LysB – Lysozyme B, Drosophila melanogaster

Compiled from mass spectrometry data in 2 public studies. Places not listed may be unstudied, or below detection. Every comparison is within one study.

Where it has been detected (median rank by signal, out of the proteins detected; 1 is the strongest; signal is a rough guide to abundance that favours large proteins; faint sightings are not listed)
female reproductive tract | rank 320 of 1700 (1 study)
male accessory gland | rank 700 of 1500 (1 study)

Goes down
salm knockdown vs wild type, in indirect flight muscles of adult Drosophila melanogaster: 5.1x (n=2)